**Rattus norvegicus Pomgnt1, Protein O-linked-mannose beta-1,2-N-acetylglucosaminyltransferase 1**

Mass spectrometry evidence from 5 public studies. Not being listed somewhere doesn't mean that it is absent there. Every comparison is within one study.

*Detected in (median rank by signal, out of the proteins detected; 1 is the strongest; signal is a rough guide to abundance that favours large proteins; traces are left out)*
prostate: no. 2100 of 3900 (1 study)
neurointermediate lobe of pituitary: no. 3900 of 7800 (1 study)
INS-1E cells: no. 4700 of 10000 (1 study)

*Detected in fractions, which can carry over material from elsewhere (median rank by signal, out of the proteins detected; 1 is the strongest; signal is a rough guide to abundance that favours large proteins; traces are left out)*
L6 myoblasts, membranes: no. 750 of 6200 (1 study)
INS-1E cells, membranes: no. 2600 of 9300 (1 study)

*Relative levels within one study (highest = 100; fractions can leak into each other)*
fractions of INS-1E cells: membranes 100, nucleus 56, whole 40, cytoplasm 6

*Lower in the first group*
angiotumoroid (tumor cells plus microvascular fragments) vs tumor cell spheroid [angiotumoroids of primary rat breast tumor cells co-cultured with adipose-derived microvascular fragments in low-attachment culture vs spheroids of primary rat breast tumor cells grown in low-attachment culture]: 1.9-fold (n=4)
7-day myotubes vs undifferentiated myoblasts [membrane-enriched fraction of rat L6 myoblast cell line differentiated into myotubes]: 1.5-fold (n=3)

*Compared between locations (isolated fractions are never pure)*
cytoplasm vs total lysate [Rattus norvegicus INS-1E cells]: 10-fold lower (n=3)
membrane fraction vs total lysate [Rattus norvegicus INS-1E cells]: 2-fold higher (n=3)